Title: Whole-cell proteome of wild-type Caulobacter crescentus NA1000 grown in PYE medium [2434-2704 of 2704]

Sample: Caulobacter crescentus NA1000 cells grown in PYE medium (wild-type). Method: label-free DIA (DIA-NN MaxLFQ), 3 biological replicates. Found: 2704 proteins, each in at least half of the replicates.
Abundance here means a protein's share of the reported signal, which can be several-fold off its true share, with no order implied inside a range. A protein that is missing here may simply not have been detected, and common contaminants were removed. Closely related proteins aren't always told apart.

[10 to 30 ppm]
gene_name,protein_name
aat,Leucyl/phenylalanyl-tRNA--protein transferase
CCNA_00037,Esterase lipase family protein
CCNA_00061,Cytochrome p450
CCNA_00071,Uroporphyrinogen-III synthase
CCNA_00092,Short chain dehydrogenase
CCNA_00114,MarR/EmrR-family transcriptional regulator
CCNA_00169,Lipoprotein
CCNA_00171,Type II secretion pathway protein C
CCNA_00182,General secretion pathway protein N
CCNA_00186,Guanine-hypoxanthine permease
CCNA_00194,Antibiotic biosynthesis monooxygenase family protein
CCNA_00243,Uncharacterized protein
CCNA_00266,3-ketoacyl-CoA thiolase
CCNA_00297,Two-component response regulator
CCNA_00331,Molybdate-binding protein
CCNA_00394,YCII-related domain protein
CCNA_00435,Amino acid transporter
CCNA_00484,Uncharacterized protein
CCNA_00487,Alkaline phosphatase
CCNA_00495,Putative membrane protein insertion efficiency factor
CCNA_00508,Aspartate protease
CCNA_00521,Antitoxin protein
CCNA_00585,Uncharacterized protein
CCNA_00595,FecR family protein
CCNA_00686,Peptidase family S41 protein
CCNA_00712,Uncharacterized protein
CCNA_00815,Dioxygenase
CCNA_00826,2-dehydro-3-deoxygalactonokinase
CCNA_00827,TonB-dependent receptor
CCNA_00828,Tryptophan halogenase
CCNA_00840,Sialic acid-specific 9-O-acetylesterase
CCNA_00854,Metallo-beta-lactamase protein
CCNA_00905,Exonuclease-endonuclease-phosphatase (EEP1) protein
CCNA_00944,Flagellar hook length determination protein
CCNA_00958,DUF2236 domain-containing protein
CCNA_00959,TetR-family transcriptional regulator
CCNA_00992,Nucleotidyltransferase-like domain-containing protein
CCNA_01022,Tryptophan halogenase superfamily protein
CCNA_01031,"Transporter, major facilitator superfamily"
CCNA_01057,Uncharacterized protein
CCNA_01077,Penicillin acylase
CCNA_01099,Tetracycline resistance protein
CCNA_01115,Histidine kinase
CCNA_01137,Ribosomal-protein-alanine acetyltransferase
CCNA_01149,TonB-dependent outer membrane receptor
CCNA_01163,Ice nucleation protein
CCNA_01208,Two-component response regulator
CCNA_01260,Uncharacterized protein
CCNA_01271,MarR-family transcriptional regulator
CCNA_01299,OmdA-family protein
CCNA_01340,Major facilitator superfamily transporter
CCNA_01462,Lactate 2-monooxygenase
CCNA_01465,Methyl-accepting chemotaxis protein
CCNA_01500,DUF3089 domain-containing protein
CCNA_01541,LysR-family transcriptional regulator
CCNA_01568,Kef-type K+ transport system
CCNA_01620,2-amino-4-hydroxy-6-hydroxymethyldihydropteridine pyrophosphokinase
CCNA_01693,LysR-family transcriptional regulator
CCNA_01697,Putative poly-gamma-glutamate capsule biosynthesis protein
CCNA_01707,Gluconate 2-dehydrogenase subunit 3-family protein
CCNA_01712,CopY/TcrY family transcriptional repressor
CCNA_01716,MotA/TolQ/ExbB proton channel family protein
CCNA_01718,RNA polymerase sigma factor
CCNA_01764,"DNA polymerase III, chi subunit"
CCNA_01833,Glucosylceramidase
CCNA_01836,Acyl-CoA thioesterase I/lysophospholipase
CCNA_01944,McrA-family restriction endonuclease
CCNA_01985,ABC transporter ATP-binding protein
CCNA_02117,Ribosome association toxin RatA
CCNA_02121,ATP-dependent helicase
CCNA_02155,VWA domain-containing protein
CCNA_02199,Methyltransferase
CCNA_02202,SCP domain protein
CCNA_02232,TonB-dependent receptor
CCNA_02270,MarR-family transcriptional regulator
CCNA_02410,Alpha-methylacyl-CoA racemase
CCNA_02488,"Acetate/3-ketoacid CoA transferase, subunit A"
CCNA_02494,3-oxoadipate enol-lactonase/4-carboxymuconolactone decarboxylase
CCNA_02496,Aminotransferase domain protein
CCNA_02497,DUF1800 domain-containing protein
CCNA_02502,"Type IV secretory pathway, VirB6 channel protein"
CCNA_02554,DUF1640 domain-containing protein
CCNA_02604,Host cell attachment protein
CCNA_02632,SOUL domain heme-binding protein
CCNA_02638,CLC voltage-gated chloride channel
CCNA_02647,PBP2-family ligand-binding transcriptional regulator
CCNA_02670,ABC transporter ATP-binding protein
CCNA_02684,Cyclopropane fatty acid synthase-like protein
CCNA_02729,Oligopeptide transporter
CCNA_02732,DUF3126 domain-containing protein
CCNA_02790,RNA polymerase ECF-type sigma factor
CCNA_02815,Ice nucleation protein
CCNA_02852,Uncharacterized protein
CCNA_02858,HipA-family phosphatidylinositol 3/4-kinase
CCNA_02908,HAD superfamily hydrolase
CCNA_02920,Conserved hypothetical membrane protein
CCNA_02929,Sorbitol dehydrogenase
CCNA_02996,Patatin family phospholipase domain protein
CCNA_03011,Outer membrane lipoprotein Blc
CCNA_03022,PiuB-family transmembrane transporter
CCNA_03057,Glyoxalase family protein
CCNA_03061,"SDR family dehydrogenase, group 9"
CCNA_03066,Histidine kinase
CCNA_03072,TetR-family transcriptional regulator
CCNA_03083,Histidine kinase
CCNA_03095,Small-conductance mechanosensitive channel
CCNA_03134,Alpha/beta hydrolase family protein
CCNA_03140,LysR-family transcriptional regulator
CCNA_03169,SH3 domain protein
CCNA_03244,GntR-family transcriptional regulator
CCNA_03297,Uncharacterized protein
CCNA_03308,Uncharacterized protein
CCNA_03320,Biotin carboxylase
CCNA_03354,5-formyltetrahydrofolate cyclo-ligase
CCNA_03375,"RNA polymerase sigma factor, SigJ family"
CCNA_03379,Cro/CI family transcriptional regulator
CCNA_03390,DUF2975 domain-containing protein
CCNA_03565,Uncharacterized protein
CCNA_03676,Aminoglycoside N(6')-acetyltransferase type 1
CCNA_03725,DNA ligase (ATP)
CCNA_03730,dTDP-4-dehydrorhamnose reductase
CCNA_03738,Histidine kinase
CCNA_03742,Conserved hypothetical membrane protein
CCNA_03758,Citrate synthase
CCNA_03763,Deacetylase
CCNA_03831,Major facilitator superfamily transporter
CCNA_03834,Tetratricopeptide repeat family protein
CCNA_03841,Alpha/beta hydrolase family protein
ccoP,Cbb3-type cytochrome c oxidase subunit
cleB,Single domain receiver protein CleB
cleE,Two-component receiver protein CleE
cpaI,CpaC-related secretion pathway protein CpaI
cpaK,TadE-related pilus assembly protein CpaK
cspD,Cold shock protein cspD
dinB,DNA polymerase IV
flaN,Flagellar hook-associated protein 1
flgC,Flagellar basal-body rod protein FlgC
hfsJ,WecG/TagA-family glycosyltransferase HfsJ
hprK,Serine kinase/phosphatase HprK
ldpF,M23 family peptidoglycan-specific endopeptidase LdpF
mmcB,SOS-induced DUF1052 family protein
moaE,MPT synthase subunit 2
mopB,Molybdenum-pterin binding protein mopB
nepR,Anti-sigma factor NepR
nuoK,NADH-quinone oxidoreductase subunit K
oppA,Oligopeptide-binding protein oppA
parE1,Toxin
pbpZ,Penicillin-insensitive transglycosylase
pulF,General secretion pathway protein F
relB-3,Antitoxin protein relB-3
sigF,ECF RNA polymerase sigma factor SigF
staR,Transcriptional regulator of stalk biogenesis staR
ubiA,4-hydroxybenzoate octaprenyltransferase
xerD,Tyrosine recombinase XerD
xylX,Fumarylacetoacetate hydrolase family protein
yacG,DNA gyrase inhibitor YacG

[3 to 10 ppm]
gene,protein
acrB5,Cation/multidrug efflux pump acrB5
CCNA_00026,Histidine kinase
CCNA_00170,TonB-dependent receptor
CCNA_00185,TonB-dependent receptor
CCNA_00244,HAD superfamily phophatase
CCNA_00279,NAD(P)H-quinone reductase
CCNA_00337,TetR-family transcriptional regulator
CCNA_00380,Conserved hypothetical cytosolic protein
CCNA_00393,RNA polymerase sigma factor
CCNA_00437,Methyl-accepting chemotaxis protein
CCNA_00458,"PTS system, N-acetylglucosamine-specific IIBC component"
CCNA_00470,O-antigen polymerase
CCNA_00477,Excisionase
CCNA_00486,TonB-dependent receptor
CCNA_00527,YbjN domain-containing protein
CCNA_00569,Glucosamine-6-phosphate deaminase
CCNA_00574,Alpha-N-acetylglucosaminidase
CCNA_00580,AAA ATPase domain protein
CCNA_00626,Methyl-accepting chemotaxis protein
CCNA_00696,Methylated-DNA--[protein]-cysteine S-methyltransferase
CCNA_00710,Alpha/beta hydrolase family protein
CCNA_00754,Nodulin-21 / CCC1-related protein
CCNA_00759,TonB-dependent receptor
CCNA_00776,OAR protein
CCNA_00792,Glycosyltransferase
CCNA_00823,LuxR-like DNA-binding protein
CCNA_00837,Alpha-L-fucosidase
CCNA_00900,CHASE4-family GGDEF/EAL protein
CCNA_00962,MarR-family transcriptional regulator
CCNA_01040,Beta-xylosidase/alpha-L-arabinofuranosidase
CCNA_01051,TonB-dependent receptor
CCNA_01052,SapC family protein
CCNA_01054,Tryptophan halogenase
CCNA_01192,Fructokinase SucC
CCNA_01193,Amylosucrase SucB
CCNA_01231,Formylglycine-generating sulfatase
CCNA_01234,Metal-dependent hydrolase
CCNA_01256,DUF2891 domain-containing protein
CCNA_01290,Uncharacterized protein
CCNA_01383,DUF1801 domain-containing protein
CCNA_01407,"DNA-binding transcriptional regulator, AcrR family"
CCNA_01424,Tat pathway signal sequence domain protein
CCNA_01586,"ABC transporter, ATP-binding protein"
CCNA_01695,TonB-dependent outer membrane receptor
CCNA_01703,IolE-related protein
CCNA_01710,BetA-family choline dehydrogenase
CCNA_01744,AraC-family transcriptional regulator
CCNA_01822,Melibiose carrier protein
CCNA_01841,Isocitrase
CCNA_01869,TonB-dependent receptor
CCNA_01981,DNA translocation competence protein ComA
CCNA_02061,Uncharacterized protein
CCNA_02205,Nickel/cobalt transporter regulator
CCNA_02220,Beta-glucosidase
CCNA_02236,Chitooligosaccharide deacetylase
CCNA_02262,Laminin G domain protein
CCNA_02263,GlcG-family protein
CCNA_02267,Serine hydrolase family protein
CCNA_02315,Cro/CI-family transcriptional regulator
CCNA_02424,TetR-family transcriptional regulator
CCNA_02429,Protein-tyrosine-phosphatase
CCNA_02439,"Transporter, major facilitator superfamily"
CCNA_02480,NAD-dependent benzaldehyde dehydrogenase II
CCNA_02493,"3-carboxy-cis,cis-muconate cycloisomerase"
CCNA_02574,MUG-like uracil-DNA glycosylase family protein
CCNA_02578,TetR-family transcriptional regulator
CCNA_02730,Glutathione S-transferase
CCNA_02735,ADP-ribose pyrophosphatase family protein
CCNA_02793,Acylamino-acid-releasing enzyme
CCNA_02896,Tryptophan halogenase
CCNA_02898,Tryptophan halogenase
CCNA_02899,Tryptophan halogenase
CCNA_02918,von Willebrand factor type A domain protein
CCNA_02945,Histidine kinase
CCNA_03069,Lumazine-bd-2 family protein
CCNA_03096,TonB-dependent receptor
CCNA_03224,DUF2188 domain-containing protein
CCNA_03326,Histidine kinase
CCNA_03433,Cytoplasmic protein
CCNA_03446,Feruloyl-CoA synthetase
CCNA_03573,D-aminoacylase
CCNA_03611,Glutathione-regulated potassium-efflux system protein kefC
CCNA_03623,MecR1 antirepressor protein
CCNA_03671,Metallophosphatase related protein
CCNA_03694,AcoR-family transcriptional regulator
CCNA_03759,mRNA 3'-end processing factor
CCNA_03776,"RNA 2',3'-cyclic phosphodiesterase"
CCNA_03885,Abi superfamily/CAAX amino terminal protease
CCNA_03886,Trypsin-like peptidase domain family protein
CCNA_03890,Uncharacterized protein
CCNA_03906,UrcA family protein
CCNA_03937,Uncharacterized protein
celD,"Glucan 1,4-beta-glucosidase"
cheBII,Protein-glutamate methylesterase/protein-glutamine glutaminase
cpaJ,TadG-related pilus assembly protein CpaJ
flhB,Flagellar biosynthetic protein FlhB
fljM,Flagellin
lolE,"ABC-type transport system involved in lipoprotein release, permease component LolE"
mraY,Phospho-N-acetylmuramoyl-pentapeptide-transferase
narX,Histidine kinase
nhaA,Na(+)/H(+) antiporter NhaA
recO,DNA repair protein RecO
sfsA,Sugar fermentation stimulation protein homolog
tilS,tRNA(Ile)-lysidine synthase
vapC,Ribonuclease VapC
xerC,Tyrosine recombinase XerC
xylB,D-xylose 1-dehydrogenase
xynA1,Beta-xylanase
xynB2,Beta-xylosidase II

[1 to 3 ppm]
gene,protein_name
CCNA_00743,NnrU family membrane protein
CCNA_00969,Histidine kinase
CCNA_01922,SAM-dependent methyltransferase
CCNA_02606,Histidine kinase
CCNA_03542,Uncharacterized protein
fliJ,Flagellar FliJ protein